# fis-2 (FIS1-related protein fis-2) in Caenorhabditis elegans

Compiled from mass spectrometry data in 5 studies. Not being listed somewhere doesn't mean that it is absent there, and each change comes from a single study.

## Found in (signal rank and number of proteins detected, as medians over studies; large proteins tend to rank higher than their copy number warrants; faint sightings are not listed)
* whole body  #2400 of 5200 (4 studies, 1900 to 3400)
* young adult  #2400 of 4900 (1 study)
* L4 larva  #3800 of 6000 (1 study)

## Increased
* whole adult Caenorhabditis elegans worms fed E. coli HT115 | adult day 12 vs adult day 2, both control RNAi | 1.6-fold (n=5)